== Chlorocebus sabaeus RFTN1 – Raftlin, lipid raft linker 1 ==

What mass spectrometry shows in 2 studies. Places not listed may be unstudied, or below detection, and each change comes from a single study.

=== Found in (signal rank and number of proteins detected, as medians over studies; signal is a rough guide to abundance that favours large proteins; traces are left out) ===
  Vero E6 cells (Chlorocebus sabaeus with Severe acute respiratory syndrome coronavirus 2): no. 3500 of 6100 (1 study)
  Vero E6 cells: no. 3700 of 6100 (1 study)
  COS-7 cells: no. 5200 of 7900 (1 study)